Title: TG 17:1_36:5

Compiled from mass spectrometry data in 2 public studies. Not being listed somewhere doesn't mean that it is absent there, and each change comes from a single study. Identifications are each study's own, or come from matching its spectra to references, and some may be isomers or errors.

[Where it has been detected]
  blood plasma (Homo sapiens) | 1 study
  blood plasma (Mus musculus) | 1 study

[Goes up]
  plasma of mice bearing A375 human melanoma xenografts; long-chain triglyceride ketogenic diet vs control diet: 3.6-fold (n=11)
  plasma of mice bearing A375 human melanoma xenografts; LCT-MCT ketogenic diet vs control diet: 3.4-fold (n=10)
  plasma of mice bearing WM3000 human melanoma xenografts; long-chain triglyceride ketogenic diet vs control diet: 5.6-fold (n=12)
  plasma of mice bearing WM3000 human melanoma xenografts; LCT-MCT ketogenic diet vs control diet: 5-fold (n=12); this study has 3 more such comparisons